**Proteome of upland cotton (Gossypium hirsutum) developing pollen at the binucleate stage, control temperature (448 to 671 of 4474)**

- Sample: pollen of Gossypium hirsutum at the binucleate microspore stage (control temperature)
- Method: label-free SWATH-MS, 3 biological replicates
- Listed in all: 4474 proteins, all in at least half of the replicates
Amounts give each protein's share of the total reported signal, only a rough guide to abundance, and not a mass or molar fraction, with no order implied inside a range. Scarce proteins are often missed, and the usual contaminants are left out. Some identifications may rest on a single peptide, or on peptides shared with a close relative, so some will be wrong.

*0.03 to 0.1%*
id	protein_name
A0A1U8HID4	
A0A1U8K950	
A0A1U8KQB3	
A0A1U8LK58	
A0A1U8LK63	
A0A1U8MWZ1	
A0A1U8NBQ5	
A0A1U8NEF9	
A0A1U8P2Q1	
C6GFP5	ATP synthase subunit delta', mitochondrial
cox2	Cytochrome c oxidase subunit 2
LMWHSP2	17.5 kDa class I heat shock protein-like
LOC107889711	inorganic diphosphatase
LOC107892007	PI-PLC X domain-containing protein At5g67130 isoform X1
LOC107892361	Mitochondrial outer membrane protein porin of 34 kDa
LOC107893369	Proteasome subunit alpha type
LOC107894774	Acyl carrier protein
LOC107896771	Stromal 70 kDa heat shock-related protein, chloroplastic
LOC107897815	oxoglutarate dehydrogenase (succinyl-transferring)
LOC107898889	3-isopropylmalate dehydratase
LOC107900564	LOW QUALITY PROTEIN: very-long-chain aldehyde decarbonylase CER1
LOC107900663	(+)-lariciresinol reductase
LOC107901787	beta-glucosidase
LOC107902047	Calmodulin-7
LOC107904172	Dirigent protein
LOC107905725	Catalase
LOC107907359	60S acidic ribosomal protein P3
LOC107909090	histidine--tRNA ligase
LOC107909095	26S proteasome non-ATPase regulatory subunit 12 homolog A
LOC107911225	Aspartic proteinase nepenthesin-1
LOC107911294	Polygalacturonase
LOC107912075	60S ribosomal protein L7a
LOC107914484	Alcohol dehydrogenase 1B
LOC107914889	Stem-specific protein TSJT1
LOC107916706	Triosephosphate isomerase, chloroplastic isoform X1
LOC107916754	Glycine-rich protein 2
LOC107916918	Dirigent protein
LOC107921291	66 kDa stress protein
LOC107922438	60S ribosomal protein L21-1
LOC107924026	Glyceraldehyde-3-phosphate dehydrogenase
LOC107924147	Cytochrome b-c1 complex subunit Rieske, mitochondrial
LOC107924550	Elongation factor 1-alpha
LOC107925701	cysteine-S-conjugate beta-lyase
LOC107926245	valine--tRNA ligase
LOC107926496	Succinate dehydrogenase [ubiquinone] iron-sulfur subunit, mitochondrial
LOC107926703	ribulose-phosphate 3-epimerase
LOC107926896	small monomeric GTPase
LOC107927792	Endo-1,31,4-beta-D-glucanase isoform X1
LOC107928818	Peptidyl-prolyl cis-trans isomerase
LOC107930369	Ketol-acid reductoisomerase
LOC107930662	Glutathione S-transferase DHAR2
LOC107930885	Beta-glucosidase 12
LOC107930929	Stress-related protein-like
LOC107932587	60S ribosomal protein L26-1
LOC107934138	14-3-3-like protein
LOC107936698	Oxalate--CoA ligase
LOC107936809	Protein TIC 40, chloroplastic isoform X1
LOC107937923	COP9 signalosome complex subunit 5a isoform X1
LOC107942173	Ubiquitin-fold modifier-conjugating enzyme 1
LOC107942796	Biotin carboxylase
LOC107943527	ornithine carbamoyltransferase
LOC107945257	threonine--tRNA ligase
LOC107945707	Mitochondrial outer membrane protein porin 2
LOC107947250	glutamate synthase (NADH)
LOC107950318	Homoserine dehydrogenase
LOC107950715	2-keto-3-deoxy-L-rhamnonate aldolase
LOC107951978	Cation/H(+) antiporter 19
LOC107953580	glutamate-1-semialdehyde 2,1-aminomutase
LOC107954190	ABC transporter G family member 31 isoform X1
LOC107958044	26S proteasome non-ATPase regulatory subunit 7 homolog A
LOC107958248	Thiamine thiazole synthase, chloroplastic
LOC107958841	DUF985 domain-containing protein
LOC107959356	Ribosomal protein
LOC107962707	Acid phosphatase 1
LOC107962876	Glycine cleavage system P protein

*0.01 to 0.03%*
gene	name
A0A1U8HXC8	
A0A1U8K9W3	
A0A1U8KBF7	
A0A1U8LS48	
A0A1U8MEE6	
A0A1U8MVW5	
A0A1U8MZI6	
A0A1U8N0R3	
A0A1U8N6C2	
A0A1U8N6U5	
A0A1U8NDR5	
APY2	apyrase
atp4	ATP synthase protein MI25
BCP1	Blue copper protein
D2D330	Lactoylglutathione lyase
EF1A7	Elongation factor 1-alpha
FPS2	Farnesyl pyrophosphate synthase 1
H2D5S4	Aspartate aminotransferase
LOC107885955	Calcium-transporting ATPase 1, endoplasmic reticulum-type
LOC107886397	Proteasome subunit beta
LOC107887089	Uncharacterized protein LOC107887089
LOC107888512	Aspartate aminotransferase
LOC107889031	Proteasome subunit alpha type
LOC107889155	Elongation factor 1-beta 2
LOC107889220	Thioredoxin-like protein Clot
LOC107889605	low-specificity L-threonine aldolase
LOC107891462	Protein groES
LOC107891511	NADH dehydrogenase [ubiquinone] 1 alpha subcomplex subunit 12
LOC107891701	Heat shock 70 kDa protein 15
LOC107892181	Cytochrome c1-2, heme protein, mitochondrial isoform X1
LOC107893224	PITH domain-containing protein At3g04780
LOC107893556	Mitochondrial outer membrane protein porin 4
LOC107894299	D-3-phosphoglycerate dehydrogenase
LOC107894865	Probable aldo-keto reductase 1
LOC107895143	40S ribosomal protein S19-3
LOC107897747	acetyl-CoA C-acyltransferase
LOC107898581	Annexin
LOC107898584	Triosephosphate isomerase, chloroplastic
LOC107898797	Probable beta-D-xylosidase 5
LOC107898859	Glutamine synthetase
LOC107899349	Universal stress protein PHOS32
LOC107899418	Late embryogenesis abundant protein D-34-like
LOC107900169	Fasciclin-like arabinogalactan protein 14
LOC107900646	Ketol-acid reductoisomerase, chloroplastic
LOC107903449	Dirigent protein
LOC107903476	GrpE protein homolog
LOC107903740	Carbonic anhydrase
LOC107904061	Mitochondrial outer membrane protein porin of 36 kDa
LOC107904078	Dolichyl-diphosphooligosaccharide--protein glycosyltransferase subunit 1
LOC107904295	Late embryogenesis abundant protein 47
LOC107905057	14-3-3-like protein B
LOC107905303	Phenylalanine ammonia-lyase
LOC107905678	Plastid-lipid-associated protein, chloroplastic
LOC107905681	Fumarylacetoacetase
LOC107905715	Outer envelope pore protein 21, chloroplastic
LOC107906100	Chaperonin CPN60-like 2, mitochondrial
LOC107906537	Osmotin-like protein
LOC107907044	3-oxoacyl-[acyl-carrier-protein] reductase FabG
LOC107908720	phosphopyruvate hydratase
LOC107908780	NADH dehydrogenase [ubiquinone] iron-sulfur protein 8-B, mitochondrial
LOC107909816	Glyceraldehyde-3-phosphate dehydrogenase
LOC107910953	protein disulfide-isomerase
LOC107911232	Lamin-like protein
LOC107911250	Mitochondrial phosphate carrier protein 3, mitochondrial
LOC107911281	H/ACA ribonucleoprotein complex subunit GAR1
LOC107911628	Ras-related protein Rab11A
LOC107912568	Heparanase-like protein 3
LOC107912909	2-hydroxyacyl-CoA lyase
LOC107912931	Glutathione S-transferase
LOC107912992	Naringenin,2-oxoglutarate 3-dioxygenase
LOC107913836	Proteasome subunit alpha type
LOC107915254	Alpha-galactosidase
LOC107915962	Annexin
LOC107917767	Uncharacterized protein isoform X1
LOC107917864	Phosphoglycerate kinase
LOC107917939	Beta-hexosaminidase
LOC107918076	Cysteine proteinase RD21A
LOC107919875	Tryptophan synthase
LOC107920015	Mitochondrial outer membrane protein porin of 36 kDa
LOC107920209	Diphosphomevalonate decarboxylase
LOC107921926	Dirigent protein
LOC107922018	serine--tRNA ligase
LOC107922380	Farnesyl pyrophosphate synthase
LOC107922441	Proteasome subunit beta
LOC107922743	peptidylprolyl isomerase
LOC107922921	Mavicyanin
LOC107923180	Aspartic proteinase NANA, chloroplast
LOC107923196	Desiccation-related protein PCC13-62
LOC107923836	Probable NADH dehydrogenase [ubiquinone] 1 alpha subcomplex subunit 5, mitochondrial isoform X1
LOC107924128	60S ribosomal protein L14-2
LOC107925008	Probable cinnamyl alcohol dehydrogenase 9 isoform X2
LOC107925625	Pectinesterase inhibitor
LOC107926183	Subtilisin-like protease SBT5.4 isoform X1
LOC107926297	Non-haem dioxygenase N-terminal domain-containing protein
LOC107926550	Alpha-soluble NSF attachment protein
LOC107927269	60S ribosomal protein L18-2
LOC107927994	Ras-related protein Rab7
LOC107928208	Ubiquitin-conjugating enzyme E2 variant 1D
LOC107929664	Protein transport protein SEC31 homolog B
LOC107929925	Bifunctional protein FolD 2
LOC107930062	Anthocyanidin synthase
LOC107930352	Berberine bridge enzyme-like 10
LOC107930396	Inositol-1-monophosphatase
LOC107931132	Dirigent protein
LOC107931226	Cell division cycle protein 48 homolog
LOC107931280	beta-fructofuranosidase
LOC107932055	Complex III subunit II
LOC107932085	Protein phosphatase 1 regulatory inhibitor subunit PPP1R7 homolog
LOC107933037	Uncharacterized protein YwkD
LOC107933236	Probable acyl-CoA dehydrogenase IBR3 isoform X1
LOC107933246	Eukaryotic translation initiation factor 3 subunit J
LOC107933930	persulfide dioxygenase
LOC107934416	Actin-like
LOC107935429	beta-galactosidase
LOC107936251	60S ribosomal protein L14-1
LOC107936325	Glutaredoxin-dependent peroxiredoxin
LOC107936958	Peptidyl-prolyl cis-trans isomerase
LOC107937085	COBW domain-containing protein 1 isoform X1
LOC107940966	Aspartate aminotransferase-like
LOC107942897	Glycine-rich RNA-binding protein
LOC107943114	Pectinesterase inhibitor 10
LOC107943217	Pectinesterase inhibitor
LOC107943447	Probable calcium-binding protein CML13
LOC107944132	Glucose-1-phosphate adenylyltransferase
LOC107945197	Elongation factor 1-gamma
LOC107945333	cysteine desulfurase
LOC107946167	Uncharacterized protein isoform X2
LOC107946874	E2 ubiquitin-conjugating enzyme
LOC107947223	LOW QUALITY PROTEIN: probable mannitol dehydrogenase
LOC107948130	Nicotinate N-methyltransferase 1
LOC107948614	Uncharacterized protein LOC107948614
LOC107951225	ATP synthase subunit gamma, mitochondrial
LOC107953209	Protein disulfide-isomerase 5-1
LOC107953481	Glycine-rich RNA-binding protein 2, mitochondrial
LOC107955607	E2 ubiquitin-conjugating enzyme
LOC107956619	Rho GDP-dissociation inhibitor 1
LOC107957186	60S ribosomal protein L38 isoform X2
LOC107957443	Acyl-CoA-binding domain-containing protein 4-like
LOC107958694	Mitochondrial amidoxime reducing component 2
LOC107959926	glutamine--tRNA ligase
LOC107960507	Receptor-like protein kinase HSL1
LOC107960610	Agglutinin domain-containing protein
LOC107961929	ATP-dependent Clp protease proteolytic subunit
LOC107962783	4-hydroxy-3-methylbut-2-en-1-yl diphosphate synthase (Ferredoxin), chloroplastic isoform X2
LOC107962806	Acyl-[acyl-carrier-protein] hydrolase
Q6RY01	UDP glucose pyrophosphorylase
Rac3	ROP4
rbcL	Ribulose bisphosphate carboxylase large chain
TUA8	Tubulin alpha chain